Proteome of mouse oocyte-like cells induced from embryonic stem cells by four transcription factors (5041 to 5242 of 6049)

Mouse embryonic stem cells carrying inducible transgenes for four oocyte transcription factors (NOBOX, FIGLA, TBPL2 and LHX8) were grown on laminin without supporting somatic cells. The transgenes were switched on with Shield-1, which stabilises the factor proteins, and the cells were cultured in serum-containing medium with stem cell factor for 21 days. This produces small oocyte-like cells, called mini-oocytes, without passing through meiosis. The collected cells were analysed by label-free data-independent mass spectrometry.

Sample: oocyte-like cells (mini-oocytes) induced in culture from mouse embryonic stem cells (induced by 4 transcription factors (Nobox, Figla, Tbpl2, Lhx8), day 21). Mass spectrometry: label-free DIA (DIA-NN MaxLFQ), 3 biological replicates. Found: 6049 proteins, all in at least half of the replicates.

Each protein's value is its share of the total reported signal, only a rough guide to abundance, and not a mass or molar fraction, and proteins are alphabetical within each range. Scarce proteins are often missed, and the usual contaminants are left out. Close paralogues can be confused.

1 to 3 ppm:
Symbol	Protein
2310061I04Rik	RIKEN cDNA 2310061I04 gene
Abtb1	Ankyrin repeat and BTB/POZ domain-containing protein 1
Adam12	Disintegrin and metalloproteinase domain-containing protein 12
Adar	Double-stranded RNA-specific adenosine deaminase
Adat1	tRNA-specific adenosine deaminase 1
Agap1	Arf-GAP with GTPase, ANK repeat and PH domain-containing protein 1
Ago1	Protein argonaute-1
App	Amyloid-beta precursor protein
Appl2	DCC-interacting protein 13-beta
Arb2a	Cotranscriptional regulator ARB2A
Asb1	Ankyrin repeat and SOCS box protein 1
Atm	Serine-protein kinase ATM
Atp10d	Phospholipid-transporting ATPase VD
Atrn	Attractin
B3galnt1	UDP-GalNAc:beta-1,3-N-acetylgalactosaminyltransferase 1
B3galt6	Beta-1,3-galactosyltransferase 6
Bap1	Ubiquitin carboxyl-terminal hydrolase BAP1
Bbs2	BBSome complex member BBS2
BC004004	cDNA sequence BC004004
Bfar	Bifunctional apoptosis regulator
Btbd1	BTB/POZ domain-containing protein 1
Btbd10	BTB domain containing 10
Btd	Biotinidase
C1qbp	Complement component 1 Q subcomponent-binding protein, mitochondrial
Capg	Macrophage-capping protein
Carnmt1	Carnosine N-methyltransferase
Casc3	Protein CASC3
Ccdc117	Coiled-coil domain-containing protein 117
Ccnh	Cyclin-H
Cdc42bpa	Serine/threonine-protein kinase MRCK alpha
Cds1	Phosphatidate cytidylyltransferase 1
Celsr1	Cadherin EGF LAG seven-pass G-type receptor 1
Cenpc	Centromere protein C
Cenpp	Centromere protein P
Cenpu	Centromere protein U
Cggbp1	CGG triplet repeat-binding protein 1
Chd9	Chromodomain-helicase-DNA-binding protein 9
Cmtr2	Cap-specific mRNA (nucleoside-2'-O-)-methyltransferase 2
Commd1	COMM domain-containing protein 1
Cox19	Cytochrome c oxidase assembly protein COX19
Crocc	Rootletin
Ctbs	Di-N-acetylchitobiase
Cth	Cystathionine gamma-lyase
Dapk1	Death-associated protein kinase 1
Dcaf4	DDB1- and CUL4-associated factor 4
Dennd10	DENN domain containing 10
Dhx35	Probable ATP-dependent RNA helicase DHX35
Dlg3	Disks large homolog 3
Dlg5	Disks large homolog 5
Dnajc16	DnaJ homolog subfamily C member 16
Dnajc4	DnaJ homolog subfamily C member 4
Dpy19l1	Protein C-mannosyl-transferase DPY19L1
Drosha	Ribonuclease 3
Dus3l	tRNA-dihydrouridine(47) synthase [NAD(P)(+)]-like
Dzip3	E3 ubiquitin-protein ligase DZIP3
Edrf1	Erythroid differentiation-related factor 1
Efhc2	EF-hand domain-containing family member C2
Eml3	Echinoderm microtubule-associated protein-like 3
Erap1	Endoplasmic reticulum aminopeptidase 1
Ercc1	DNA excision repair protein ERCC-1
Ercc2	General transcription and DNA repair factor IIH helicase subunit XPD
Fam20b	Glycosaminoglycan xylosylkinase
Fbxl15	F-box/LRR-repeat protein 15
Fbxw7	F-box/WD repeat-containing protein 7
Fdx2	Ferredoxin-2, mitochondrial
Fhip2b	FHF complex subunit HOOK-interacting protein 2B
Foxk1	Forkhead box protein K1
Frmd8	FERM domain-containing protein 8
Frmpd1	FERM and PDZ domain-containing protein 1
Fundc2	FUN14 domain-containing protein 2
Grk2	Beta-adrenergic receptor kinase 1
H1.8	Histone H1.8
Hddc2	5'-deoxynucleotidase HDDC2
Heca	Hdc homolog, cell cycle regulator
Helb	DNA helicase B
Hjurp	Holliday junction recognition protein
Hyi	Putative hydroxypyruvate isomerase
Ifrd2	Interferon-related developmental regulator 2
Ift74	Intraflagellar transport protein 74 homolog
Ift81	Intraflagellar transport protein 81 homolog
Ilrun	Protein ILRUN
Incenp	Inner centromere protein
Irgq	Immunity-related GTPase family Q protein
Kptn	KICSTOR complex protein kaptin
Lemd3	Inner nuclear membrane protein Man1
Lrp1	Prolow-density lipoprotein receptor-related protein 1
Lrp11	Low-density lipoprotein receptor-related protein 11
Lrsam1	E3 ubiquitin-protein ligase LRSAM1
Lsm10	U7 snRNA-associated Sm-like protein LSm10
Luc7l	Putative RNA-binding protein Luc7-like 1
Manba	Beta-mannosidase
Map2	Microtubule-associated protein 2
Map3k7	Mitogen-activated protein kinase kinase kinase 7
Mb21d2	Nucleotidyltransferase MB21D2
Mcm3ap	Germinal-center associated nuclear protein
Meaf6	Chromatin modification-related protein MEAF6
Mfsd8	Major facilitator superfamily domain-containing protein 8
Mgrn1	E3 ubiquitin-protein ligase MGRN1
Micall2	MICAL-like protein 2
Micu3	Calcium uptake protein 3, mitochondrial
Mphosph8	M-phase phosphoprotein 8
Mtfr2	Mitochondrial fission regulator 2
Mtss2	Protein MTSS 2
Myom2	Myomesin 2
Nbea	Neurobeachin
Nbr1	Next to BRCA1 gene 1 protein
Ncapd3	Condensin-2 complex subunit D3
Nckipsd	NCK-interacting protein with SH3 domain
Ndufa8	NADH dehydrogenase [ubiquinone] 1 alpha subcomplex subunit 8
Nfrkb	Nuclear factor related to kappa-B-binding protein
Nipsnap3b	Protein NipSnap homolog 3B
Nkapd1	NKAP domain containing 1
Noc3l	Nucleolar complex protein 3 homolog
Nrap	Nebulin-related-anchoring protein
Nrde2	Nuclear exosome regulator NRDE2
Nsmce2	E3 SUMO-protein ligase NSE2
Nt5dc3	5'-nucleotidase domain-containing protein 3
Otud3	OTU domain-containing protein 3
Papolg	Poly(A) polymerase gamma
Pdcd7	Programmed cell death protein 7
Pdzd2	PDZ domain-containing protein 2
Phaf1	Phagosome assembly factor 1
Phkb	Phosphorylase b kinase regulatory subunit beta
Pias1	E3 SUMO-protein ligase PIAS1
Pigh	Phosphatidylinositol N-acetylglucosaminyltransferase subunit H
Pigo	GPI ethanolamine phosphate transferase 3, catalytic subunit
Pik3ca	Phosphatidylinositol 4,5-bisphosphate 3-kinase catalytic subunit alpha isoform
Pik3r2	Phosphatidylinositol 3-kinase regulatory subunit beta
Pithd1	PITH domain-containing protein 1
Plekhm1	Pleckstrin homology domain-containing family M member 1
Plekhm2	Pleckstrin homology domain-containing family M member 2
Plxna4	Plexin-A4
Pnma6e	PNMA family member 6E
Pnpla7	Patatin-like phospholipase domain-containing protein 7
Poll	DNA polymerase lambda
Polr3c	DNA-directed RNA polymerase III subunit RPC3
Polr3g	DNA-directed RNA polymerase III subunit RPC7
Pot1	Protection of telomeres protein 1
Ppil2	RING-type E3 ubiquitin-protein ligase PPIL2
Ppip5k1	Inositol hexakisphosphate and diphosphoinositol-pentakisphosphate kinase 1
Ptdss2	Phosphatidylserine synthase 2
Ptpdc1	Protein tyrosine phosphatase domain-containing protein 1
Ptprs	Receptor-type tyrosine-protein phosphatase S
Q91WD4	UPF0415 protein C7orf25 homolog
R3hcc1l	Coiled-coil domain-containing protein R3HCC1L
Rab11fip5	Rab11 family-interacting protein 5
Rab12	Ras-related protein Rab-12
Rad54b	DNA repair and recombination protein RAD54B
Rap1gap2	Rap1 GTPase-activating protein 2
Rgs12	Regulator of G-protein signaling 12
Rnaseh2b	Ribonuclease H2 subunit B
Rnf17	RING finger protein 17
Rprd2	Regulation of nuclear pre-mRNA domain-containing protein 2
Rsrc1	Serine/Arginine-related protein 53
Rtel1	Regulator of telomere elongation helicase 1
Rwdd2a	RWD domain-containing protein 2A
Sdad1	Protein SDA1 homolog
Serpinb1a	Leukocyte elastase inhibitor A
Serpinb9b	R86
Sh2b1	SH2B adapter protein 1
Shkbp1	SH3KBP1-binding protein 1
Slc12a4	Solute carrier family 12 member 4
Slc36a1	Proton-coupled amino acid transporter 1
Smdt1	Essential MCU regulator, mitochondrial
Snrpc	U1 small nuclear ribonucleoprotein C
Sptlc1	Serine palmitoyltransferase 1
Stim1	Stromal interaction molecule 1
Stim2	Stromal interaction molecule 2
Syne3	Nesprin-3
Syngap1	Ras/Rap GTPase-activating protein SynGAP
Tank	TRAF family member-associated NF-kappa-B activator
Tbc1d2	TBC1 domain family member 2A
Tdrd12	Putative ATP-dependent RNA helicase TDRD12
Tesk2	Dual specificity testis-specific protein kinase 2
Tex30	Testis-expressed protein 30
Them6	Protein THEM6
Thnsl2	Threonine synthase-like 2
Thyn1	Thymocyte nuclear protein 1
Tm7sf2	Delta(14)-sterol reductase TM7SF2
Tmem132c	Transmembrane protein 132C
Tmem209	Transmembrane protein 209
Tmem263	Transmembrane protein 263
Togaram1	TOG array regulator of axonemal microtubules protein 1
Tonsl	Tonsoku-like protein
Trim41	E3 ubiquitin-protein ligase TRIM41
Tspyl1	Testis-specific Y-encoded-like protein 1
Ttc3	E3 ubiquitin-protein ligase TTC3
Ttc7b	Tetratricopeptide repeat protein 7B
Tti1	TELO2-interacting protein 1 homolog
Tubgcp6	Gamma-tubulin complex component 6
Ubr1	E3 ubiquitin-protein ligase UBR1
Uvssa	UV-stimulated scaffold protein A
Wdr4	tRNA (guanine-N(7)-)-methyltransferase non-catalytic subunit WDR4
Wee2	Wee1-like protein kinase 2
Wfs1	Wolframin
Wrap73	WD repeat-containing protein WRAP73
Zcchc8	Zinc finger CCHC domain-containing protein 8
Zfhx3	Zinc finger homeobox protein 3
Znf131	Zinc finger protein 131
Znf516	Zinc finger protein 516
Zswim1	Zinc finger SWIM domain-containing protein 1
Zswim8	Zinc finger SWIM domain-containing protein 8